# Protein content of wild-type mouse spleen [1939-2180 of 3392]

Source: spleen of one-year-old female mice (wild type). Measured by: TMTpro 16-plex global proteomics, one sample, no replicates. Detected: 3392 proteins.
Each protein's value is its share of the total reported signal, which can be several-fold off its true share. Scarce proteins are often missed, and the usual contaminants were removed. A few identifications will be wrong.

Snrpa1 (U2 small nuclear ribonucleoprotein A'): 49 ppm; Faf1 (FAS-associated factor 1): 49 ppm; Arl2 (ADP-ribosylation factor-like protein 2): 49 ppm; Dnajb6 (DnaJ homolog subfamily B member 6): 49 ppm; Larp1 (La-related protein 1): 49 ppm; Bag6 (Large proline-rich protein BAG6): 48 ppm; Slc9a1 (Sodium/hydrogen exchanger 1): 48 ppm; Paip1 (Polyadenylate-binding protein-interacting protein 1): 48 ppm; Ube4a (Ubiquitin conjugation factor E4 A): 48 ppm.
Polr2h (DNA-directed RNA polymerases I, II, and III subunit RPABC3): 48 ppm; Smu1 (WD40 repeat-containing protein SMU1): 48 ppm; Mcts1 (Malignant T-cell-amplified sequence 1): 48 ppm; Akr1b8 (Aldose reductase-related protein 2): 48 ppm; Q91WE4 (UPF0729 protein C18orf32 homolog): 48 ppm; Nsdhl (Sterol-4-alpha-carboxylate 3-dehydrogenase, decarboxylating): 48 ppm; Prkab2 (5'-AMP-activated protein kinase subunit beta-2): 48 ppm; Xrcc6 (X-ray repair cross-complementing protein 6): 48 ppm; Yme1l1 (ATP-dependent zinc metalloprotease YME1L1): 48 ppm.
Abcf2 (ATP-binding cassette sub-family F member 2): 48 ppm; Smarce1 (SWI/SNF-related matrix-associated actin-dependent regulator of chromatin subfamily E member 1): 48 ppm; Tmx4 (Thioredoxin-related transmembrane protein 4): 48 ppm; Madd (MAP kinase-activating death domain protein): 48 ppm; Prrc2c (Protein PRRC2C): 48 ppm; Pitpnb (Phosphatidylinositol transfer protein beta isoform): 48 ppm; Abcc3 (ATP-binding cassette sub-family C member 3): 48 ppm; Tap2 (Antigen peptide transporter 2): 48 ppm; Cd68 (Macrosialin): 48 ppm.
Cox17 (Cytochrome c oxidase copper chaperone): 48 ppm; Ranbp3 (Ran-binding protein 3): 47 ppm; Nt5c2 (Cytosolic purine 5'-nucleotidase): 47 ppm; Vps36 (Vacuolar protein-sorting-associated protein 36): 47 ppm; Fuom (Fucose mutarotase): 47 ppm; Eml4 (Echinoderm microtubule-associated protein-like 4): 47 ppm; Ppp1r21 (Protein phosphatase 1 regulatory subunit 21): 47 ppm; Rmdn3 (Regulator of microtubule dynamics protein 3): 47 ppm; Zpr1 (Zinc finger protein ZPR1): 47 ppm.
Chmp1a (Charged multivesicular body protein 1a): 47 ppm; Myo1e (Unconventional myosin-Ie): 47 ppm; Smarca5 (SWI/SNF-related matrix-associated actin-dependent regulator of chromatin subfamily A member 5): 47 ppm; Atxn2 (Ataxin-2): 47 ppm; Trappc3 (Trafficking protein particle complex subunit 3): 47 ppm; Dpp4 (Dipeptidyl peptidase 4): 47 ppm; Kif13a (Kinesin-like protein KIF13A): 47 ppm; Plbd1 (Phospholipase B-like 1): 47 ppm; Cpn2 (Carboxypeptidase N subunit 2): 47 ppm.
Erlin1 (Erlin-1): 47 ppm; Sipa1l1 (Signal-induced proliferation-associated 1-like protein 1): 46 ppm; Csnk2b (Casein kinase II subunit beta): 46 ppm; Sec11a (Signal peptidase complex catalytic subunit SEC11A): 46 ppm; Mrpl37 (Large ribosomal subunit protein mL37): 46 ppm; Git1 (ARF GTPase-activating protein GIT1): 46 ppm; Lsm14a (Protein LSM14 homolog A): 46 ppm; Nt5e (5'-nucleotidase): 46 ppm; Ano10 (Anoctamin-10): 46 ppm.
Ctbp2 (C-terminal-binding protein 2): 46 ppm; Wdr18 (WD repeat-containing protein 18): 46 ppm; Phkb (Phosphorylase b kinase regulatory subunit beta): 46 ppm; Rtf2 (Replication termination factor 2): 46 ppm; Tprkb (EKC/KEOPS complex subunit Tprkb): 46 ppm; Tnc (Tenascin): 46 ppm; Mfn1 (Mitofusin-1): 46 ppm; Slc7a6os (Probable RNA polymerase II nuclear localization protein SLC7A6OS): 46 ppm; Srp9 (Signal recognition particle 9 kDa protein): 46 ppm.
Prmt5 (Protein arginine N-methyltransferase 5): 46 ppm; Npc1 (NPC intracellular cholesterol transporter 1): 45 ppm; Rab22a (Ras-related protein Rab-22A): 45 ppm; Mapk3 (Mitogen-activated protein kinase 3): 45 ppm; Pqbp1 (Polyglutamine-binding protein 1): 45 ppm; Usp39 (Ubiquitin carboxyl-terminal hydrolase 39): 45 ppm; Ppp1r14a (Protein phosphatase 1 regulatory subunit 14A): 45 ppm; Adipoq (Adiponectin): 45 ppm; Vps26b (Vacuolar protein sorting-associated protein 26B): 45 ppm.
Cops7a (COP9 signalosome complex subunit 7a): 45 ppm; Sbf1 (Myotubularin-related protein 5): 45 ppm; Rassf2 (Ras association domain-containing protein 2): 45 ppm; Abcb1a (ATP-dependent translocase ABCB1): 45 ppm; Dnaja4 (DnaJ homolog subfamily A member 4): 45 ppm; Gnpda2 (Glucosamine-6-phosphate deaminase 2): 45 ppm; Nup50 (Nuclear pore complex protein Nup50): 45 ppm; Gabpb1 (GA-binding protein subunit beta-1): 45 ppm; Pnpt1 (Polyribonucleotide nucleotidyltransferase 1, mitochondrial): 45 ppm.
Bola2 (BolA-like protein 2): 45 ppm; Cyb5r1 (NADH-cytochrome b5 reductase 1): 45 ppm; Pgam5 (Serine/threonine-protein phosphatase PGAM5, mitochondrial): 45 ppm; Nedd8 (Ubiquitin-like protein NEDD8): 45 ppm; Exoc4 (Exocyst complex component 4): 45 ppm; Apoc3 (Apolipoprotein C-III): 44 ppm; Ggh (Gamma-glutamyl hydrolase): 44 ppm; Mia2 (Melanoma inhibitory activity protein 2): 44 ppm; Arsb (Arylsulfatase B): 44 ppm.
Csrp2 (Cysteine and glycine-rich protein 2): 44 ppm; Ppp1r12b (Protein phosphatase 1 regulatory subunit 12B): 44 ppm; Gvin1 (Interferon-induced very large GTPase 1): 44 ppm; Stk10 (Serine/threonine-protein kinase 10): 44 ppm; Myg1 (MYG1 exonuclease): 44 ppm; Dpp7 (Dipeptidyl peptidase 2): 44 ppm; Oga (Protein O-GlcNAcase): 43 ppm; Th (Tyrosine 3-monooxygenase): 43 ppm; Preb (Guanine nucleotide-exchange factor SEC12): 43 ppm.
Arvcf (Splicing regulator ARVCF): 43 ppm; Timm10 (Mitochondrial import inner membrane translocase subunit Tim10): 43 ppm; Ciapin1 (Anamorsin): 43 ppm; Rbpms (RNA-binding protein with multiple splicing): 43 ppm; Trmt112 (Multifunctional methyltransferase subunit TRM112-like protein): 43 ppm; Ube2l6 (Ubiquitin/ISG15-conjugating enzyme E2 L6): 43 ppm; Hpgd (15-hydroxyprostaglandin dehydrogenase [NAD(+)]): 43 ppm; Enpp4 (Bis(5'-adenosyl)-triphosphatase enpp4): 43 ppm; Mien1 (Migration and invasion enhancer 1): 43 ppm.
P01786 (Ig heavy chain V region MOPC 47A): 43 ppm; Fabp7 (Fatty acid-binding protein, brain): 43 ppm; Sars2 (Serine--tRNA ligase, mitochondrial): 43 ppm; Prkaa2 (5'-AMP-activated protein kinase catalytic subunit alpha-2): 43 ppm; Mcam (Cell surface glycoprotein MUC18): 43 ppm; Cnpy3 (Protein canopy homolog 3): 43 ppm; Hs1bp3 (HCLS1-binding protein 3): 43 ppm; Lama3 (Laminin subunit alpha-3): 43 ppm; Gga3 (ADP-ribosylation factor-binding protein GGA3): 43 ppm.
Vav1 (Proto-oncogene vav): 43 ppm; Mark3 (MAP/microtubule affinity-regulating kinase 3): 43 ppm; Urod (Uroporphyrinogen decarboxylase): 42 ppm; Stbd1 (Starch-binding domain-containing protein 1): 42 ppm; Cab39l (Calcium-binding protein 39-like): 42 ppm; Rras2 (Ras-related protein R-Ras2): 42 ppm; Magt1 (Dolichyl-diphosphooligosaccharide--protein glycosyltransferase subunit MAGT1): 42 ppm; Farp1 (FERM, ARHGEF and pleckstrin domain-containing protein 1): 42 ppm; Serpine2 (Glia-derived nexin): 42 ppm.
Bag1 (BAG family molecular chaperone regulator 1): 42 ppm; Pf4 (Platelet factor 4): 42 ppm; Rad21 (Double-strand-break repair protein rad21 homolog): 42 ppm; Rdh14 (Retinol dehydrogenase 14): 42 ppm; Rragc (Ras-related GTP-binding protein C): 42 ppm; Golph3 (Golgi phosphoprotein 3): 42 ppm; Atp6v1g1 (V-type proton ATPase subunit G 1): 42 ppm; Dnajc2 (DnaJ homolog subfamily C member 2): 42 ppm; Clns1a (Methylosome subunit pICln): 42 ppm.
Serinc1 (Serine incorporator 1): 42 ppm; Nherf2 (Na(+)/H(+) exchange regulatory cofactor NHE-RF2): 42 ppm; Rab27a (Ras-related protein Rab-27A): 41 ppm; Dock8 (Dedicator of cytokinesis protein 8): 41 ppm; Mrpl39 (Large ribosomal subunit protein mL39): 41 ppm; Mink1 (Misshapen-like kinase 1): 41 ppm; Msh6 (DNA mismatch repair protein Msh6): 41 ppm; Galk2 (N-acetylgalactosamine kinase): 41 ppm; Exoc2 (Exocyst complex component 2): 41 ppm.
Ubqln1 (Ubiquilin-1): 41 ppm; Igkv6-17 (Immunoglobulin kappa chain variable 6-17): 41 ppm; Afg1l (AFG1-like ATPase): 41 ppm; Golga3 (Golgin subfamily A member 3): 41 ppm; Prkg1 (cGMP-dependent protein kinase 1): 41 ppm; Inpp4a (Inositol polyphosphate-4-phosphatase type I A): 41 ppm; Exoc3 (Exocyst complex component 3): 41 ppm; Pmpcb (Mitochondrial-processing peptidase subunit beta): 41 ppm; Eml1 (Echinoderm microtubule-associated protein-like 1): 41 ppm.
Cand2 (Cullin-associated NEDD8-dissociated protein 2): 41 ppm; Chp1 (Calcineurin B homologous protein 1): 40 ppm; Stim2 (Stromal interaction molecule 2): 40 ppm; Smarca2 (SWI/SNF-related matrix-associated actin-dependent regulator of chromatin subfamily A member 2): 40 ppm; Nhlrc2 (NHL repeat-containing protein 2): 40 ppm; Rab12 (Ras-related protein Rab-12): 40 ppm; Babam1 (BRISC and BRCA1-A complex member 1): 40 ppm; Nagk (N-acetyl-D-glucosamine kinase): 40 ppm; Synj2bp (Synaptojanin-2-binding protein): 40 ppm.
Ergic1 (Endoplasmic reticulum-Golgi intermediate compartment protein 1): 40 ppm; Polr2e (DNA-directed RNA polymerases I, II, and III subunit RPABC1): 40 ppm; Rprd2 (Regulation of nuclear pre-mRNA domain-containing protein 2): 40 ppm; Pir (Pirin): 40 ppm; Erc1 (ELKS/Rab6-interacting/CAST family member 1): 40 ppm; Coro2a (Coronin-2A): 40 ppm; Hdhd5 (Haloacid dehalogenase-like hydrolase domain-containing 5): 40 ppm; Coq6 (Ubiquinone biosynthesis monooxygenase COQ6, mitochondrial): 40 ppm; Pef1 (Peflin): 40 ppm.
Stx11 (Syntaxin-11): 40 ppm; Acss2 (Acetyl-coenzyme A synthetase, cytoplasmic): 40 ppm; Cfp (Properdin): 39 ppm; Arfgap3 (ADP-ribosylation factor GTPase-activating protein 3): 39 ppm; Nubp2 (Cytosolic Fe-S cluster assembly factor NUBP2): 39 ppm; Psmf1 (Proteasome inhibitor PI31 subunit): 39 ppm; Trappc2l (Trafficking protein particle complex subunit 2-like protein): 39 ppm; Lxn (Latexin): 39 ppm; Q8VE95 (UPF0598 protein C8orf82 homolog): 39 ppm.
Lmod1 (Leiomodin-1): 39 ppm; Zbtb8os (Protein archease): 39 ppm; Dcaf7 (DDB1- and CUL4-associated factor 7): 39 ppm; Fmnl2 (Formin-like protein 2): 39 ppm; Sec16a (Protein transport protein Sec16A): 39 ppm; Acp2 (Lysosomal acid phosphatase): 39 ppm; Bzw2 (eIF5-mimic protein 1): 39 ppm; Slc7a8 (Large neutral amino acids transporter small subunit 2): 39 ppm; Tmem35a (Novel acetylcholine receptor chaperone): 39 ppm.
Rbp1 (Retinol-binding protein 1): 39 ppm; Abraxas2 (BRISC complex subunit Abraxas 2): 38 ppm; Pawr (PRKC apoptosis WT1 regulator protein): 38 ppm; Mrps28 (Small ribosomal subunit protein bS1m): 38 ppm; Akap13 (A-kinase anchor protein 13): 38 ppm; Mad1l1 (Mitotic spindle assembly checkpoint protein MAD1): 38 ppm; Cdkn1b (Cyclin-dependent kinase inhibitor 1B): 38 ppm; Araf (Serine/threonine-protein kinase A-Raf): 38 ppm; Endog (Endonuclease G, mitochondrial): 38 ppm.
Ppp4r1 (Serine/threonine-protein phosphatase 4 regulatory subunit 1): 38 ppm; Bola1 (BolA-like protein 1): 38 ppm; Hsbp1 (Heat shock factor-binding protein 1): 38 ppm; Pdpr (Pyruvate dehydrogenase phosphatase regulatory subunit, mitochondrial): 38 ppm; Glyr1 (Cytokine-like nuclear factor N-PAC): 38 ppm; Mff (Mitochondrial fission factor): 38 ppm; Fto (Alpha-ketoglutarate-dependent dioxygenase FTO): 38 ppm; Alyref (THO complex subunit 4): 38 ppm; Ralb (Ras-related protein Ral-B): 38 ppm.
Lrrc40 (Leucine-rich repeat-containing protein 40): 38 ppm; Dennd10 (DENN domain-containing protein 10): 38 ppm; Tor1b (Torsin-1B): 38 ppm; Casp7 (Caspase-7): 37 ppm; Cdk2 (Cyclin-dependent kinase 2): 37 ppm; Exoc7 (Exocyst complex component 7): 37 ppm; Golga4 (Golgin subfamily A member 4): 37 ppm; Fyco1 (FYVE and coiled-coil domain-containing protein 1): 37 ppm; Atg5 (Autophagy protein 5): 37 ppm.
Unc93b1 (Protein unc-93 homolog B1): 37 ppm; Fkbp8 (Peptidyl-prolyl cis-trans isomerase FKBP8): 37 ppm; Oxsm (3-oxoacyl-[acyl-carrier-protein] synthase, mitochondrial): 37 ppm; H2-Eb1 (H-2 class II histocompatibility antigen, I-A beta chain): 37 ppm; Nup54 (Nuclear pore complex protein Nup54): 37 ppm; Vps25 (Vacuolar protein-sorting-associated protein 25): 37 ppm; Ppig (Peptidyl-prolyl cis-trans isomerase G): 37 ppm; Eif2b5 (Translation initiation factor eIF2B subunit epsilon): 37 ppm; Inpp5k (Inositol polyphosphate 5-phosphatase K): 37 ppm.
Tapt1 (Transmembrane anterior posterior transformation protein 1): 37 ppm; Cetn2 (Centrin-2): 37 ppm; Slirp (SRA stem-loop-interacting RNA-binding protein, mitochondrial): 37 ppm; Wdfy3 (WD repeat and FYVE domain-containing protein 3): 37 ppm; Pctp (Phosphatidylcholine transfer protein): 37 ppm; Lpcat1 (Lysophosphatidylcholine acyltransferase 1): 37 ppm; Lsm6 (U6 snRNA-associated Sm-like protein LSm6): 37 ppm; Daam1 (Disheveled-associated activator of morphogenesis 1): 37 ppm; Gsdmd (Gasdermin-D): 37 ppm.
Abhd11 (sn-1-specific diacylglycerol lipase ABHD11): 37 ppm; Bicd2 (Protein bicaudal D homolog 2): 37 ppm; Zc3h13 (Zinc finger CCCH domain-containing protein 13): 37 ppm; Klc2 (Kinesin light chain 2): 37 ppm; Plxna4 (Plexin-A4): 37 ppm; Dnajc10 (DnaJ homolog subfamily C member 10): 37 ppm; Ykt6 (Synaptobrevin homolog YKT6): 37 ppm; Gtf2a1 (Transcription initiation factor IIA subunit 1): 36 ppm.